Proteome of uninfected primary human fetal foreskin fibroblasts (rows 1–355 of 6758)

Primary human fetal foreskin fibroblasts were mock infected and whole-cell lysates were measured with tandem mass tag proteomics. They are the uninfected baseline in a time course of human cytomegalovirus infection, which aimed to find host proteins lost late in infection.

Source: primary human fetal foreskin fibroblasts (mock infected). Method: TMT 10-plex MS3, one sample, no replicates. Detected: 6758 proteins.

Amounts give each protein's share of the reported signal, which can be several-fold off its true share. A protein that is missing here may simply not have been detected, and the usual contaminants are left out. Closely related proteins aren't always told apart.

AHNAK (Neuroblast differentiation-associated protein AHNAK): 13000 ppm; FLNA (Filamin-A): 8200 ppm; PLEC (Plectin): 7700 ppm; COL6A3 (Collagen alpha-3(VI) chain): 5500 ppm; MYH9 (Myosin-9): 5100 ppm; ACTN1 (Alpha-actinin-1): 4200 ppm; FN1 (Fibronectin): 3900 ppm; VCL (Vinculin): 3700 ppm; VIM (Vimentin): 3700 ppm; TLN1 (Talin-1): 3600 ppm; LMNA (Prelamin-A/C): 3500 ppm; DYNC1H1 (Cytoplasmic dynein 1 heavy chain 1): 3300 ppm; THBS1 (Thrombospondin-1): 3100 ppm; MYH10 (Myosin-10): 2700 ppm.
GAPDH (Glyceraldehyde-3-phosphate dehydrogenase): 2600 ppm; PRKDC (DNA-dependent protein kinase catalytic subunit): 2500 ppm; DST (Dystonin): 2400 ppm; LGALS1 (Galectin-1): 2400 ppm; MYOF (Myoferlin): 2300 ppm; MAP4 (Microtubule-associated protein 4): 2300 ppm; FLNB (Filamin-B): 2200 ppm; RRBP1 (Ribosome-binding protein 1): 2200 ppm; ANXA6 (Annexin A6): 2100 ppm; SPTAN1 (Spectrin alpha chain, non-erythrocytic 1): 1900 ppm; EEF2 (Elongation factor 2): 1900 ppm; HSPA8 (Heat shock cognate 71 kDa protein): 1900 ppm; CALD1 (Caldesmon): 1900 ppm; TUBA1A (Tubulin alpha-1A chain): 1900 ppm.
PKM (Pyruvate kinase PKM): 1900 ppm; SERPINH1 (Serpin H1): 1900 ppm; IQGAP1 (Ras GTPase-activating-like protein IQGAP1): 1800 ppm; HDLBP (Vigilin): 1800 ppm; SPTBN1 (Spectrin beta chain, non-erythrocytic 1): 1800 ppm; EIF3A (Eukaryotic translation initiation factor 3 subunit A): 1800 ppm; COL1A1 (Collagen alpha-1(I) chain): 1700 ppm; P4HB (Protein disulfide-isomerase): 1700 ppm; HSP90AA1 (Heat shock protein HSP 90-alpha): 1600 ppm; MYLK (Myosin light chain kinase, smooth muscle): 1600 ppm; TUBB3 (Tubulin beta-3 chain): 1600 ppm; MACF1 (Microtubule-actin cross-linking factor 1, isoforms 1/2/3/4/5): 1600 ppm; HSPA5 (Endoplasmic reticulum chaperone BiP): 1600 ppm; CLTC (Clathrin heavy chain 1): 1600 ppm.
ENO1 (Alpha-enolase): 1600 ppm; CALR (Calreticulin): 1600 ppm; HSP90B1 (Endoplasmin): 1600 ppm; ACTN4 (Alpha-actinin-4): 1600 ppm; LRP1 (Prolow-density lipoprotein receptor-related protein 1): 1600 ppm; POTEE (POTE ankyrin domain family member E): 1600 ppm; TAGLN (Transgelin): 1500 ppm; ANXA5 (Annexin A5): 1500 ppm; ANPEP (Aminopeptidase N): 1500 ppm; ANXA1 (Annexin A1): 1500 ppm; GCN1 (Stalled ribosome sensor GCN1): 1400 ppm; SNRNP200 (U5 small nuclear ribonucleoprotein 200 kDa helicase): 1400 ppm; COL6A2 (Collagen alpha-2(VI) chain): 1400 ppm; FASN (Fatty acid synthase): 1300 ppm.
NCL (Nucleolin): 1300 ppm; PRPF8 (Pre-mRNA-processing-splicing factor 8): 1300 ppm; NES (Nestin): 1300 ppm; AKAP12 (A-kinase anchor protein 12): 1300 ppm; H4C1 (Histone H4): 1300 ppm; EEF1G (Elongation factor 1-gamma): 1300 ppm; CKAP4 (Cytoskeleton-associated protein 4): 1300 ppm; EHD2 (EH domain-containing protein 2): 1300 ppm; TNC (Tenascin): 1300 ppm; VCP (Transitional endoplasmic reticulum ATPase): 1300 ppm; COL6A1 (Collagen alpha-1(VI) chain): 1300 ppm; SEPTIN9 (Septin-9): 1200 ppm; COL1A2 (Collagen alpha-2(I) chain): 1200 ppm; UTRN (Utrophin): 1200 ppm.
MAP1B (Microtubule-associated protein 1B): 1200 ppm; COL12A1 (Collagen alpha-1(XII) chain): 1200 ppm; TPM3 (Tropomyosin alpha-3 chain): 1200 ppm; COPA (Coatomer subunit alpha): 1200 ppm; CAVIN1 (Caveolae-associated protein 1): 1200 ppm; ZYX (Zyxin): 1200 ppm; CCT5 (T-complex protein 1 subunit epsilon): 1100 ppm; PFN1 (Profilin-1): 1100 ppm; EEA1 (Early endosome antigen 1): 1100 ppm; RPL3 (Large ribosomal subunit protein uL3): 1100 ppm; ALDOA (Fructose-bisphosphate aldolase A): 1100 ppm; PLS3 (Plastin-3): 1100 ppm; RPS3 (Small ribosomal subunit protein uS3): 1100 ppm; RANBP2 (E3 SUMO-protein ligase RanBP2): 1100 ppm.
WDR1 (WD repeat-containing protein 1): 1100 ppm; GOLGB1 (Golgin subfamily B member 1): 1100 ppm; GSN (Gelsolin): 1100 ppm; TLN2 (Talin-2): 1100 ppm; H3C1 (Histone H3.1): 1100 ppm; ITGB1 (Integrin beta-1): 1100 ppm; TGM2 (Protein-glutamine gamma-glutamyltransferase 2): 1100 ppm; KTN1 (Kinectin): 1100 ppm; ACLY (ATP-citrate synthase): 1100 ppm; GLG1 (Golgi apparatus protein 1): 1000 ppm; RPS3A (Small ribosomal subunit protein eS1): 1000 ppm; SEC31A (Protein transport protein Sec31A): 1000 ppm; SOD2 (Superoxide dismutase [Mn], mitochondrial): 1000 ppm; UACA (Uveal autoantigen with coiled-coil domains and ankyrin repeats): 1000 ppm.
UGP2 (UTP--glucose-1-phosphate uridylyltransferase): 1000 ppm; PDIA4 (Protein disulfide-isomerase A4): 1000 ppm; TPM1 (Tropomyosin alpha-1 chain): 1000 ppm; EPRS1 (Bifunctional glutamate/proline--tRNA ligase): 1000 ppm; HSPD1 (60 kDa heat shock protein, mitochondrial): 1000 ppm; HSPG2 (Basement membrane-specific heparan sulfate proteoglycan core protein): 1000 ppm; LMO7 (LIM domain only protein 7): 990 ppm; EZR (Ezrin): 990 ppm; CD44 (CD44 antigen): 990 ppm; H2AX (Histone H2AX): 980 ppm; MVP (Major vault protein): 980 ppm; HNRNPU (Heterogeneous nuclear ribonucleoprotein U): 970 ppm; PDLIM7 (PDZ and LIM domain protein 7): 970 ppm; PPIB (Peptidyl-prolyl cis-trans isomerase B): 970 ppm.
SYNE1 (Nesprin-1): 960 ppm; CAP1 (Adenylyl cyclase-associated protein 1): 960 ppm; PRPH (Peripherin): 960 ppm; MYO1C (Unconventional myosin-Ic): 960 ppm; HNRNPM (Heterogeneous nuclear ribonucleoprotein M): 960 ppm; GANAB (Neutral alpha-glucosidase AB): 950 ppm; ASCC3 (Activating signal cointegrator 1 complex subunit 3): 950 ppm; CCT8 (T-complex protein 1 subunit theta): 950 ppm; CFL1 (Cofilin-1): 950 ppm; LDHA (L-lactate dehydrogenase A chain): 940 ppm; RPL7A (Large ribosomal subunit protein eL8): 930 ppm; LIMA1 (LIM domain and actin-binding protein 1): 930 ppm; TPR (Nucleoprotein TPR): 920 ppm; UBA1 (Ubiquitin-like modifier-activating enzyme 1): 910 ppm.
CAND1 (Cullin-associated NEDD8-dissociated protein 1): 910 ppm; EIF4G1 (Eukaryotic translation initiation factor 4 gamma 1): 890 ppm; SND1 (Staphylococcal nuclease domain-containing protein 1): 880 ppm; ASPH (Aspartyl/asparaginyl beta-hydroxylase): 880 ppm; DARS1 (Aspartate--tRNA ligase, cytoplasmic): 880 ppm; PLOD2 (Procollagen-lysine,2-oxoglutarate 5-dioxygenase 2): 870 ppm; NEXN (Nexilin): 870 ppm; PPIA (Peptidyl-prolyl cis-trans isomerase A): 870 ppm; PDIA3 (Protein disulfide-isomerase A3): 870 ppm; XRCC5 (X-ray repair cross-complementing protein 5): 870 ppm; RPL4 (Large ribosomal subunit protein uL4): 860 ppm; PTGS1 (Prostaglandin G/H synthase 1): 860 ppm; AP2B1 (AP-2 complex subunit beta): 860 ppm; PRDX1 (Peroxiredoxin-1): 860 ppm.
CORO1C (Coronin-1C): 850 ppm; FKBP10 (Peptidyl-prolyl cis-trans isomerase FKBP10): 850 ppm; MAP1A (Microtubule-associated protein 1A): 850 ppm; YARS1 (Tyrosine--tRNA ligase, cytoplasmic): 840 ppm; CUL4B (Cullin-4B): 830 ppm; GFPT1 (Glutamine--fructose-6-phosphate aminotransferase [isomerizing] 1): 830 ppm; COPB2 (Coatomer subunit beta'): 820 ppm; DDB1 (DNA damage-binding protein 1): 810 ppm; H2BC18 (Histone H2B type 2-F): 810 ppm; ATP5F1A (ATP synthase F(1) complex subunit alpha, mitochondrial): 810 ppm; AP2A1 (AP-2 complex subunit alpha-1): 810 ppm; RPL13A (Large ribosomal subunit protein uL13): 800 ppm; TALDO1 (Transaldolase): 800 ppm; CANX (Calnexin): 800 ppm.
SEPTIN2 (Septin-2): 800 ppm; PRDX6 (Peroxiredoxin-6): 800 ppm; LRPPRC (Leucine-rich PPR motif-containing protein, mitochondrial): 800 ppm; PALM2AKAP2 (PALM2-AKAP2 fusion protein): 800 ppm; ARCN1 (Coatomer subunit delta): 800 ppm; TKT (Transketolase): 790 ppm; PRRC2C (Protein PRRC2C): 780 ppm; UGGT1 (UDP-glucose:glycoprotein glucosyltransferase 1): 770 ppm; NUMA1 (Nuclear mitotic apparatus protein 1): 760 ppm; XRCC6 (X-ray repair cross-complementing protein 6): 750 ppm; IARS1 (Isoleucine--tRNA ligase, cytoplasmic): 750 ppm; MSN (Moesin): 750 ppm; HSPB1 (Heat shock protein beta-1): 750 ppm; ILK (Scaffold protein ILK): 750 ppm.
NIBAN2 (Protein Niban 2): 740 ppm; COPG1 (Coatomer subunit gamma-1): 740 ppm; DHX9 (ATP-dependent RNA helicase A): 730 ppm; TUBB4B (Tubulin beta-4B chain): 730 ppm; LAMB1 (Laminin subunit beta-1): 730 ppm; LARS1 (Leucine--tRNA ligase, cytoplasmic): 730 ppm; HSPA4 (Heat shock 70 kDa protein 4): 730 ppm; RARS1 (Arginine--tRNA ligase, cytoplasmic): 720 ppm; DDX1 (ATP-dependent RNA helicase DDX1): 720 ppm; G6PD (Glucose-6-phosphate 1-dehydrogenase): 720 ppm; LMNB2 (Lamin-B2): 720 ppm; FBN1 (Fibrillin-1): 720 ppm; MRC2 (C-type mannose receptor 2): 720 ppm; PGK1 (Phosphoglycerate kinase 1): 720 ppm.
TOP1 (DNA topoisomerase 1): 720 ppm; LASP1 (LIM and SH3 domain protein 1): 720 ppm; FSCN1 (Fascin): 710 ppm; ITGA2 (Integrin alpha-2): 710 ppm; RPL17 (Large ribosomal subunit protein uL22): 710 ppm; CSDE1 (Cold shock domain-containing protein E1): 710 ppm; DPYSL3 (Dihydropyrimidinase-related protein 3): 710 ppm; ILF3 (Interleukin enhancer-binding factor 3): 700 ppm; HNRNPR (Heterogeneous nuclear ribonucleoprotein R): 700 ppm; NSF (Vesicle-fusing ATPase): 700 ppm; H1-5 (Histone H1.5): 700 ppm; LIMS1 (LIM and senescent cell antigen-like-containing domain protein 1): 700 ppm; CCT3 (T-complex protein 1 subunit gamma): 700 ppm; TRIM28 (Transcription intermediary factor 1-beta): 690 ppm.
RAI14 (Ankycorbin): 690 ppm; SEC24D (Protein transport protein Sec24D): 690 ppm; VARS1 (Valine--tRNA ligase): 690 ppm; EIF4A2 (Eukaryotic initiation factor 4A-II): 680 ppm; ROCK2 (Rho-associated protein kinase 2): 680 ppm; DSTN (Destrin): 680 ppm; FAP (Prolyl endopeptidase FAP): 680 ppm; DDX17 (Probable ATP-dependent RNA helicase DDX17): 670 ppm; PDCD6IP (Programmed cell death 6-interacting protein): 670 ppm; TPI1 (Triosephosphate isomerase): 670 ppm; FERMT2 (Fermitin family homolog 2): 670 ppm; CCT2 (T-complex protein 1 subunit beta): 670 ppm; AP3B1 (AP-3 complex subunit beta-1): 670 ppm; STIP1 (Stress-induced-phosphoprotein 1): 670 ppm.
RACK1 (Small ribosomal subunit protein RACK1): 670 ppm; NONO (Non-POU domain-containing octamer-binding protein): 670 ppm; RPS13 (Small ribosomal subunit protein uS15): 670 ppm; BZW1 (eIF5-mimic protein 2): 660 ppm; RPS2 (Small ribosomal subunit protein uS5): 660 ppm; CKAP5 (Cytoskeleton-associated protein 5): 660 ppm; DBN1 (Drebrin): 660 ppm; PYGB (Glycogen phosphorylase, brain form): 660 ppm; AHCY (Adenosylhomocysteinase): 660 ppm; LAMC1 (Laminin subunit gamma-1): 660 ppm; ALDH1L2 (Mitochondrial 10-formyltetrahydrofolate dehydrogenase): 660 ppm; FBN2 (Fibrillin-2): 660 ppm; CAST (Calpastatin): 660 ppm; ADH5 (Alcohol dehydrogenase class-3): 650 ppm.
RPN1 (Dolichyl-diphosphooligosaccharide--protein glycosyltransferase subunit 1): 650 ppm; SF3B1 (Splicing factor 3B subunit 1): 650 ppm; NPM1 (Nucleophosmin): 650 ppm; ITGAV (Integrin alpha-V): 650 ppm; P4HA1 (Prolyl 4-hydroxylase subunit alpha-1): 650 ppm; S100A6 (Protein S100-A6): 650 ppm; IGF2R (Cation-independent mannose-6-phosphate receptor): 640 ppm; CTNNA1 (Catenin alpha-1): 640 ppm; GOLGA4 (Golgin subfamily A member 4): 640 ppm; H1-3 (Histone H1.3): 640 ppm; FLII (Protein flightless-1 homolog): 640 ppm; MME (Neprilysin): 640 ppm; HNRNPUL2 (Heterogeneous nuclear ribonucleoprotein U-like protein 2): 640 ppm; HK1 (Hexokinase-1): 640 ppm.
EIF4G2 (Eukaryotic translation initiation factor 4 gamma 2): 640 ppm; ITGA1 (Integrin alpha-1): 630 ppm; LGALS3 (Galectin-3): 630 ppm; LMNB1 (Lamin-B1): 630 ppm; ADAR (Double-stranded RNA-specific adenosine deaminase): 630 ppm; SEPTIN7 (Septin-7): 630 ppm; IMPDH2 (Inosine-5'-monophosphate dehydrogenase 2): 630 ppm; GSTP1 (Glutathione S-transferase P): 630 ppm; RPS10 (Small ribosomal subunit protein eS10): 620 ppm; DDX21 (Nucleolar RNA helicase 2): 620 ppm; NT5E (5'-nucleotidase): 620 ppm; MKI67 (Proliferation marker protein Ki-67): 620 ppm; NME2 (Nucleoside diphosphate kinase B): 620 ppm; PSAP (Prosaposin): 620 ppm.
HNRNPC (Heterogeneous nuclear ribonucleoproteins C1/C2): 620 ppm; ACO1 (Cytoplasmic aconitate hydratase): 620 ppm; IGF2BP3 (Insulin-like growth factor 2 mRNA-binding protein 3): 620 ppm; HSPA9 (Stress-70 protein, mitochondrial): 620 ppm; NNT (NAD(P) transhydrogenase, mitochondrial): 610 ppm; GARS1 (Glycine--tRNA ligase): 610 ppm; RPL10A (Large ribosomal subunit protein uL1): 610 ppm; HNRNPA3 (Heterogeneous nuclear ribonucleoprotein A3): 610 ppm; GSPT1 (Eukaryotic peptide chain release factor GTP-binding subunit ERF3A): 610 ppm; MXRA5 (Matrix-remodeling-associated protein 5): 610 ppm; EPB41L2 (Band 4.1-like protein 2): 610 ppm; MYH14 (Myosin-14): 610 ppm; TNS1 (Tensin-1): 600 ppm; IPO5 (Importin-5): 600 ppm.
ATP2B4 (Plasma membrane calcium-transporting ATPase 4): 600 ppm; CAVIN3 (Caveolae-associated protein 3): 600 ppm; SSB (Lupus La protein): 600 ppm; UBR4 (E3 ubiquitin-protein ligase UBR4): 600 ppm; HADHA (Trifunctional enzyme subunit alpha, mitochondrial): 600 ppm; NAA15 (N-alpha-acetyltransferase 15, NatA auxiliary subunit): 600 ppm; UGDH (UDP-glucose 6-dehydrogenase): 590 ppm; TUFM (Elongation factor Tu, mitochondrial): 590 ppm; YWHAE (14-3-3 protein epsilon): 590 ppm; EIF5B (Eukaryotic translation initiation factor 5B): 590 ppm; TOP2B (DNA topoisomerase 2-beta): 590 ppm; RPS9 (Small ribosomal subunit protein uS4): 590 ppm; RPL8 (Large ribosomal subunit protein uL2): 580 ppm; AARS1 (Alanine--tRNA ligase, cytoplasmic): 580 ppm.
HSP90AB1 (Heat shock protein HSP 90-beta): 580 ppm; NAMPT (Nicotinamide phosphoribosyltransferase): 570 ppm; KHSRP (Far upstream element-binding protein 2): 570 ppm; CALU (Calumenin): 570 ppm; RTCB (RNA-splicing ligase RtcB homolog): 570 ppm; EEF1D (Elongation factor 1-delta): 570 ppm; CTNNB1 (Catenin beta-1): 570 ppm; PA2G4 (Proliferation-associated protein 2G4): 560 ppm; HUWE1 (E3 ubiquitin-protein ligase HUWE1): 560 ppm; TPM4 (Tropomyosin alpha-4 chain): 560 ppm; HNRNPK (Heterogeneous nuclear ribonucleoprotein K): 560 ppm; CNN2 (Calponin-2): 560 ppm; DPYSL2 (Dihydropyrimidinase-related protein 2): 560 ppm; TRIP11 (Thyroid receptor-interacting protein 11): 560 ppm.
VDAC1 (Non-selective voltage-gated ion channel VDAC1): 560 ppm; FHL2 (Four and a half LIM domains protein 2): 560 ppm; TPT1 (Translationally-controlled tumor protein): 560 ppm; KIF5B (Kinesin-1 heavy chain): 560 ppm; SF3B2 (Splicing factor 3B subunit 2): 550 ppm; HNRNPA2B1 (Heterogeneous nuclear ribonucleoproteins A2/B1): 550 ppm; SMARCA1 (SWI/SNF-related matrix-associated actin-dependent regulator of chromatin subfamily A member 1): 550 ppm; PSMD2 (26S proteasome non-ATPase regulatory subunit 2): 550 ppm; HNRNPA1 (Heterogeneous nuclear ribonucleoprotein A1): 550 ppm; MYL12B (Myosin regulatory light chain 12B): 550 ppm; TPP2 (Tripeptidyl-peptidase 2): 550 ppm; ACADVL (Very long-chain specific acyl-CoA dehydrogenase, mitochondrial): 550 ppm; CCT7 (T-complex protein 1 subunit eta): 540 ppm; SLFN5 (Schlafen family member 5): 540 ppm.
PITRM1 (Presequence protease, mitochondrial): 540 ppm; ARPC1B (Actin-related protein 2/3 complex subunit 1B): 540 ppm; EIF3B (Eukaryotic translation initiation factor 3 subunit B): 540 ppm; CTNND1 (Catenin delta-1): 540 ppm; UBA6 (Ubiquitin-like modifier-activating enzyme 6): 540 ppm; TAGLN2 (Transgelin-2): 540 ppm; SMCHD1 (Structural maintenance of chromosomes flexible hinge domain-containing protein 1): 540 ppm; ECPAS (Proteasome adapter and scaffold protein ECM29): 530 ppm; TUBB6 (Tubulin beta-6 chain): 530 ppm; GPX8 (Probable glutathione peroxidase 8): 530 ppm; EIF3CL (Eukaryotic translation initiation factor 3 subunit C-like protein): 530 ppm; EIF2S3 (Eukaryotic translation initiation factor 2 subunit 3): 530 ppm; IMMT (MICOS complex subunit MIC60): 530 ppm; MYO1B (Unconventional myosin-Ib): 530 ppm.
CD109 (CD109 antigen): 530 ppm; PLOD1 (Procollagen-lysine,2-oxoglutarate 5-dioxygenase 1): 530 ppm; SLC25A24 (Mitochondrial adenyl nucleotide antiporter SLC25A24): 530 ppm; DDX3X (ATP-dependent RNA helicase DDX3X): 530 ppm; TJP1 (Tight junction protein 1): 520 ppm; RPS17 (Small ribosomal subunit protein eS17): 520 ppm; IGF2BP1 (Insulin-like growth factor 2 mRNA-binding protein 1): 520 ppm; MTHFD1L (Monofunctional C1-tetrahydrofolate synthase, mitochondrial): 520 ppm; UCHL1 (Ubiquitin carboxyl-terminal hydrolase isozyme L1): 520 ppm; RPS12 (Small ribosomal subunit protein eS12): 520 ppm; PARP1 (Poly [ADP-ribose] polymerase 1): 520 ppm; ACTB (Actin, cytoplasmic 1): 520 ppm; NPEPPS (Puromycin-sensitive aminopeptidase): 520 ppm; DNAJC13 (DnaJ homolog subfamily C member 13): 520 ppm.
RHOC (Rho-related GTP-binding protein RhoC): 520 ppm; RECQL (ATP-dependent DNA helicase Q1): 520 ppm; TNKS1BP1 (182 kDa tankyrase-1-binding protein): 520 ppm; SFPQ (Splicing factor, proline- and glutamine-rich): 510 ppm; ABCE1 (ATP-binding cassette sub-family E member 1): 510 ppm; COPB1 (Coatomer subunit beta): 510 ppm; PRKCSH (Glucosidase 2 subunit beta): 510 ppm; RPS16 (Small ribosomal subunit protein uS9): 510 ppm; PPP1R12A (Protein phosphatase 1 regulatory subunit 12A): 510 ppm; P4HA2 (Prolyl 4-hydroxylase subunit alpha-2): 510 ppm; HMGB1 (High mobility group protein B1): 510 ppm; MYBBP1A (Myb-binding protein 1A): 510 ppm; AKR1B1 (Aldo-keto reductase family 1 member B1): 510 ppm; NOP56 (Nucleolar protein 56): 510 ppm.
RPLP0 (Large ribosomal subunit protein uL10): 510 ppm; CCT4 (T-complex protein 1 subunit delta): 510 ppm; TMEM43 (Transmembrane protein 43): 500 ppm; CLIP2 (CAP-Gly domain-containing linker protein 2): 500 ppm; TARS1 (Threonine--tRNA ligase 1, cytoplasmic): 500 ppm.

Large cytoskeletal and cytolinker proteins lead the list: AHNAK, filamin-A, plectin, myosin-9 and alpha-actinin-1. Extracellular matrix proteins typical of fibroblasts also rank high, including collagen VI alpha-3, fibronectin, thrombospondin-1 and type I collagen, along with the collagen chaperone serpin H1.